CEP170B, Centrosomal protein of 170 kDa protein B in Homo sapiens (entries 1 to 208 of 416)

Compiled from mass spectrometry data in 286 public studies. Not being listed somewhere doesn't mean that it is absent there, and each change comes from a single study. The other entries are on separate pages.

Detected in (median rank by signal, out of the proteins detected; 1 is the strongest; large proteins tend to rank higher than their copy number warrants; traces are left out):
• prefrontal cortex — #440 of 8500 (1 study)
• premotor cortex — #430 of 3700 (1 study)
• entorhinal cortex — #560 of 4800 (1 study)
• urothelial cells — #780 of 7500 (1 study)
• urothelial cells (Homo sapiens with BK polyomavirus) — #820 of 7500 (1 study)
• white matter — #810 of 6900 (1 study)
• renal proximal tubular epithelial cells (Homo sapiens with BK polyomavirus) — #1100 of 7500 (1 study)
• renal proximal tubular epithelial cells — #1200 of 7500 (1 study)
• hippocampus — #880 of 4100 (2 studies, 440 to 1300)
• induced neurons — #1400 of 7800 (2 studies, 510 to 2200)
• motor cortex — #890 of 3000 (1 study)
• SCC13 cells — #1100 of 4400 (1 study)
• middle temporal gyrus — #930 of 3200 (1 study)
• sensorimotor cortex — #1000 of 3200 (1 study)
• fibroblasts (Homo sapiens with Murine respirovirus) — #1600 of 7300 (1 study)
• SK-MEL-28 cells — #2000 of 11000 (1 study)
• cerebral cortex — #1400 of 4600 (4 studies, 1100 to 1600)
• cultured breast cell line — #1700 of 6900 (1 study)
• head and neck squamous cell carcinoma tumor — #2100 of 9200 (1 study)
• temporal cortex — #1600 of 4800 (2 studies, 1500 to 1700)
• exocrine pancreas parenchyma — #1800 of 5900 (1 study)
• substantia nigra — #1700 of 5000 (2 studies, 1300 to 2000)
• valve interstitial cells — #2100 of 7600 (1 study)
• bronchial epithelial cells (Homo sapiens with Severe acute respiratory syndrome coronavirus 2) — #1900 of 5400 (1 study)
• LS180 cells — #2700 of 11000 (1 study)
• bronchial epithelial cells (Homo sapiens with Severe acute respiratory syndrome-related coronavirus) — #1900 of 5400 (1 study)
• frontal cortex — #1500 of 3500 (4 studies, 780 to 2900)
• ARPE-19 cells — #2400 of 8300 (1 study)
• kidney tubular epithelial cells — #2500 of 9200 (1 study)
• heart left ventricle — #1300 of 2500 (1 study)
• HaCaT cells — #2500 of 8400 (3 studies, 1800 to 4600)
• hippocampal graft (Homo sapiens with Mus musculus) — #2400 of 7600 (1 study)
• cortical organoids — #2100 of 6100 (1 study)
• OECM-1 cells — #2300 of 6700 (1 study)
• cerebellum — #1800 of 3800 (1 study)
• skeletal muscle — #2100 of 5100 (1 study)
• Hs 578T cells — #2100 of 5500 (1 study)
• bronchial epithelial cells — #2000 of 4600 (2 studies, 1700 to 2200)
• aortic smooth muscle cells — #2100 of 5300 (1 study)
• esophagus — #2300 of 5800 (3 studies, 1400 to 3900)
• BT-20 cells — #2700 of 8100 (1 study)
• HFFF-TERT fibroblasts (Homo sapiens with human cytomegalovirus) — #2300 of 5800 (1 study)
• HPAF-II cells — #1300 of 1900 (1 study)
• temporal lobe — #1900 of 3800 (1 study)
• HaCaT cells (Homo sapiens with Human alphaherpesvirus 1) — #2300 of 5800 (1 study)
• MCF7 and T47D cells — #2700 of 7400 (1 study)
• cerebral organoids — #2500 of 6100 (3 studies, 700 to 5200)
• colon — #2200 of 4800 (3 studies, 320 to 4300)
• K029A cells — #2600 of 6600 (1 study)
• A-498 cells — #2800 of 7400 (1 study)
• LNCaP AI cells — #2700 of 6700 (1 study)
• pancreatic neuroendocrine neoplasm — #2700 of 7000 (1 study)
• brain — #2200 of 4500 (4 studies, 1500 to 4100)
• tumor — #2600 of 6200 (1 study)
• AGS cells — #2600 of 6400 (2 studies, 2300 to 2900)
• dorsolateral prefrontal cortex — #1800 of 2800 (1 study)
• HPAC cells — #2600 of 6100 (1 study)
• mesangial cells — #2800 of 6800 (1 study)
• GP2d cells — #2700 of 6200 (1 study)
• MRC-5 cells — #2700 of 5900 (1 study)
• HBEC3-KT cells — #2400 of 4600 (1 study)
• dermal fibroblasts — #2800 of 6400 (3 studies, 2700 to 4800)
• MRC-5 cells (Homo sapiens with Simian adenovirus Y25 with Severe acute respiratory syndrome coronavirus 2) — #2700 of 5900 (1 study)
• iPSC-derived cortical neurons — #2400 of 4600 (1 study)
• SCC61 cells — #2100 of 3300 (1 study)
• SW1990 cells — #3000 of 7000 (1 study)
• pancreatic cancer cell lines — #2200 of 3500 (1 study)
• HT-1080 cells — #3500 of 8900 (1 study)
• occipital cortex — #2300 of 3800 (1 study)
• RKO cells — #3200 of 7000 (1 study)
• dentate gyrus — #2700 of 4900 (1 study)
• MCF10A cells — #3300 of 7400 (3 studies, 2500 to 4700)
• KM12 cells — #3200 of 6700 (1 study)
• luminal progenitor cells — #3000 of 5800 (1 study)
• organotypic epidermis — #3200 of 6700 (1 study)
• NCI-H1568 cells — #3400 of 7200 (1 study)
• MDA-MB-231 cells — #3600 of 7900 (6 studies, 1100 to 5800)
• kidney tubules — #2800 of 5000 (1 study)
• BeWo b30 cells — #2300 of 3300 (1 study)
• colon goblet cells — #3300 of 6800 (1 study)
• AsPC-1 cells — #3300 of 6700 (1 study)
• 1321N1 cells — #4200 of 11000 (1 study)
• pancreatic cancer cells — #3400 of 7000 (2 studies, 3300 to 3600)
• HFFF2 cells — #3300 of 6700 (1 study)
• Ishikawa cells — #3400 of 6800 (1 study)
• hepatic stellate cells — #3300 of 6400 (1 study)
• pancreatic stroma — #3000 of 5300 (1 study)
• MDA-MB-468 cells — #3400 of 6700 (3 studies, 2000 to 3900)
• NCI-H929 cells — #3900 of 8500 (1 study)
• embryoid bodies — #4100 of 9500 (1 study)
• parietal cortex — #2600 of 3700 (1 study)
• SiHa cells (Homo sapiens with Human papillomavirus type 16) — #2600 of 3900 (1 study)
• colon cancer cells — #3300 of 6100 (1 study)
• MIA PaCa-2 cells — #3500 of 7000 (3 studies, 3000 to 5900)
• BT-549 cells — #3300 of 6100 (2 studies, 2300 to 4400)
• SK-OV-3 cells — #2700 of 3900 (1 study)
• KBM-7 cells — #3700 of 7500 (1 study)
• induced pluripotent stem cells — #3900 of 8000 (7 studies, 2200 to 4100)
• SUM159PT cells — #3500 of 6400 (2 studies, 3300 to 3600)
• trophoblast stem cells — #2900 of 4400 (1 study)
• pericytes (Homo sapiens with Severe acute respiratory syndrome coronavirus 2) — #3600 of 6500 (1 study)
• LS1034 cells — #4000 of 7900 (1 study)
• EBC-1 cells — #3800 of 7100 (1 study)
• liver sinusoidal endothelial cells — #3700 of 6800 (1 study)
• hTERT RPE-1 cells — #4000 of 7800 (2 studies, 3000 to 5000)
• HCT116 cells — #4000 of 7600 (10 studies, middle half 3300 to 4800)
• Huh7 cells — #4500 of 9800 (3 studies, 4300 to 6400)
• pericytes (Homo sapiens with Human immunodeficiency virus 1 with Severe acute respiratory syndrome coronavirus 2) — #3700 of 6500 (1 study)
• liver spheroids — #3600 of 5900 (1 study)
• SK-MEL-147 cells — #4100 of 8000 (1 study)
• SK-MEL-2 cells — #4200 of 8000 (1 study)
• transplanted colon organoids — #3800 of 6700 (1 study)
• enteroids — #3700 of 6300 (1 study)
• NCI-H1975 cells — #4200 of 7900 (1 study)
• breast tumor — #3900 of 6700 (1 study)
• mammary xenograft tumor (Homo sapiens with Mus musculus) — #4300 of 8100 (1 study)
• hESC-derived organoids — #4000 of 7200 (1 study)
• SCaBER cells — #3500 of 5400 (1 study)
• induced hepatocytes — #3600 of 5900 (1 study)
• HFFF2 cells (Homo sapiens with Human betaherpesvirus 5) — #3900 of 6800 (1 study)
• cancer-associated fibroblasts — #3900 of 6700 (2 studies, 3300 to 4500)
• pericytes — #3900 of 6500 (1 study)
• colorectal cancer organoids — #3800 of 6300 (2 studies, 3400 to 4200)
• brain microvascular endothelial cells — #3900 of 6500 (2 studies, 3100 to 4700)
• lung — #4800 of 9800 (2 studies, 4000 to 5500)
• iPSC-derived retinal pigment epithelium — #4200 of 7600 (1 study)
• DLD-1 cells — #4600 of 8900 (3 studies, 4100 to 4800)
• iPSC-derived neurons — #4200 of 7500 (2 studies, 4100 to 4300)
• JJN-3 cells — #4500 of 8400 (1 study)
• MD55A3 cells — #4300 of 7700 (1 study)
• NCI-H2030 cells — #3800 of 6200 (1 study)
• skin fibroblasts — #3700 of 5700 (3 studies, 2100 to 4200)
• trophectoderm-like cells — #4600 of 8600 (1 study)
• lung endothelial cells — #4600 of 8500 (1 study)
• BJ-5ta cells — #4000 of 6400 (1 study)
• intestinal organoid monolayers (Homo sapiens with microbial community) — #3900 of 6300 (1 study)
• cancer cell lines — #4000 of 6600 (1 study)
• MCF-7 cells — #4300 of 7400 (10 studies, middle half 3400 to 5000)
• IGROV1 cells — #3600 of 5200 (1 study)
• pancreas — #4000 of 6200 (1 study)
• D283 Med cells — #4900 of 9600 (1 study)
• kidney endothelial cells — #4700 of 8500 (1 study)
• Calu-3 cells (Homo sapiens with Severe acute respiratory syndrome coronavirus 2) — #4400 of 7500 (2 studies, 3900 to 4900)
• HEK293 cells — #4500 of 7900 (8 studies, middle half 4000 to 4800)
• cultured adipocytes — #3900 of 6000 (1 study)
• T24 cells — #4500 of 7700 (2 studies, 3600 to 5300)
• BT-474 cells — #4500 of 7700 (2 studies, 3500 to 5400)
• NCI-H292 cells — #3900 of 6000 (1 study)
• SW480 cells — #4500 of 7900 (5 studies, 2400 to 5500)
• iPSC-derived neuronal cells — #4500 of 7600 (1 study)
• HT-29 cells — #4700 of 8300 (4 studies, 2300 to 5200)
• 1BR3-hTERT cells — #4400 of 7400 (1 study)
• iPSC-derived neural cells — #4700 of 8300 (1 study)
• skin organoid epidermis — #4400 of 7100 (1 study)
• adrenal gland — #4100 of 6300 (1 study)
• prostate cancer organoids — #4400 of 7100 (1 study)
• KYSE-270 cells — #4700 of 8300 (1 study)
• T47D cells — #4100 of 6200 (2 studies, 3500 to 4700)
• lung tumor — #4300 of 6600 (2 studies, 4200 to 4300)
• colon organoids — #4600 of 7500 (1 study)
• TT cells — #4800 of 8100 (1 study)
• VL-17A cells — #4100 of 6100 (1 study)
• VCaP cells — #4500 of 7100 (1 study)
• Merkel cell carcinoma xenograft tumor (Homo sapiens with Mus musculus) — #5500 of 11000 (1 study)
• BLM cells — #4700 of 7700 (1 study)
• brain endothelial cells — #5000 of 8500 (1 study)
• PSN1 cells — #5100 of 8900 (1 study)
• A431 cells — #4800 of 8000 (2 studies, 4200 to 5400)
• A549 cells — #4700 of 7500 (7 studies, 2100 to 5800)
• MelJuSo cells — #4400 of 6700 (1 study)
• liver endothelial cells — #5000 of 8400 (1 study)
• embryonic stem cells — #5200 of 9300 (2 studies, 4300 to 6200)
• KM12C cells — #4500 of 6800 (1 study)
• foreskin fibroblasts — #4600 of 7200 (1 study)
• colorectal tumor — #5400 of 10000 (1 study)
• GAMG cells — #4400 of 6600 (1 study)
• metastatic pancreatic ductal adenocarcinoma tumor — #4600 of 7000 (1 study)
• blood outgrowth endothelial cells — #5000 of 8300 (1 study)
• TIG-3 cells — #4500 of 6700 (1 study)
• HEK293T cells — #4800 of 7600 (7 studies, 1800 to 6700)
• pancreatic islets — #4500 of 6900 (1 study)
• RCC4 cells — #4400 of 6300 (1 study)
• fibroblasts (Homo sapiens with human cytomegalovirus) — #4500 of 6600 (1 study)
• aortic endothelial cells — #5100 of 8600 (1 study)
• cardiac endothelial cells — #5100 of 8400 (1 study)
• bone marrow mesenchymal stem cells — #4700 of 7100 (1 study)
• Flp-In T-REx 293 cells — #5200 of 8300 (1 study)
• endothelial colony forming cells — #5200 of 8300 (1 study)
• MEL202 R625G-DEG cells — #5000 of 7900 (1 study)
• prostate cancer cells — #5600 of 9600 (1 study)
• osteoblasts — #4800 of 7100 (1 study)
• KM12SM cells — #4700 of 6700 (1 study)
• LNCaP cells — #5000 of 7600 (2 studies, 4100 to 5800)
• HUVEC — #5500 of 8900 (2 studies, 5200 to 5700)
• SNU-C5 cells (Homo sapiens with Escherichia coli) — #5500 of 9100 (1 study)
• U2OS cells — #5200 of 8000 (4 studies, 3800 to 6300)
• U-87 MG cells — #5000 of 7400 (1 study)
• LPS141 cells — #5300 of 8200 (1 study)
• SNU-C5 cells — #5200 of 8000 (1 study)
• ovarian tumor — #5000 of 7300 (1 study)
• iPSC-derived dopaminergic neurons — #5500 of 8800 (1 study)
• SW1463 cells — #5500 of 8600 (1 study)
• A549 cells (Homo sapiens with Influenza A virus) — #5600 of 8800 (2 studies, 5100 to 6100)
• SU.86.86 cells — #5400 of 7900 (1 study)
• A375 cells — #5700 of 8600 (2 studies, 5600 to 5800)
• T-REx-293 cells — #6000 of 8900 (1 study)
• lymphoma cell lines — #6300 of 9100 (1 study)

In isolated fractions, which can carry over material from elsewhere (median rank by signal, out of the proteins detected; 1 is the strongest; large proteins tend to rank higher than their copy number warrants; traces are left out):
• angular gyrus, sarkosyl-insoluble fraction — #210 of 7500 (1 study)